# Mus musculus Frat1 (Proto-oncogene FRAT1) [P70339]

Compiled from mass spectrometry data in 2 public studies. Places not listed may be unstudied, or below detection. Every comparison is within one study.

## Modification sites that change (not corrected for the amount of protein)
- S243 phosphorylation (P70339): insulin (100 nM, 10 min) vs no insulin, in dexamethasone-treated cells [mouse 3T3-L1 adipocytes differentiated in culture]: 1.6x lower (n=4)
- S243 phosphorylation (P70339): chronic insulin vs untreated, both insulin-stimulated [mouse 3T3-L1 adipocytes differentiated in culture]: 1.9x lower (n=4)
- S243 phosphorylation (P70339): dexamethasone vs untreated, both insulin-stimulated [mouse 3T3-L1 adipocytes differentiated in culture]: 3.2x lower (n=4)
- S243 phosphorylation (P70339): dexamethasone vs untreated, both unstimulated [mouse 3T3-L1 adipocytes differentiated in culture]: 2.4x lower (n=4)
- S243 and/or S246 phosphorylation (P70339): Ybx1 shRNA knockdown vs non-targeting shRNA [mouse Ba/F3 pro-B cells expressing JAK2 V617F]: 2.8x higher (n=4)
- S246 phosphorylation (P70339): chronic insulin vs untreated, both insulin-stimulated [mouse 3T3-L1 adipocytes differentiated in culture]: 1.7x lower (n=4)
- S246 phosphorylation (P70339): dexamethasone vs untreated, both insulin-stimulated [mouse 3T3-L1 adipocytes differentiated in culture]: 2.7x lower (n=4)
- S246 phosphorylation (P70339): dexamethasone vs untreated, both unstimulated [mouse 3T3-L1 adipocytes differentiated in culture]: 2.4x lower (n=4)
- S252 phosphorylation (P70339): chronic insulin vs untreated, both insulin-stimulated [mouse 3T3-L1 adipocytes differentiated in culture]: 2.8x lower (n=4)
- S252 phosphorylation (P70339): dexamethasone vs untreated, both insulin-stimulated [mouse 3T3-L1 adipocytes differentiated in culture]: 3.8x lower (n=4)
- S252 phosphorylation (P70339): dexamethasone vs untreated, both unstimulated [mouse 3T3-L1 adipocytes differentiated in culture]: 4.1x lower (n=4)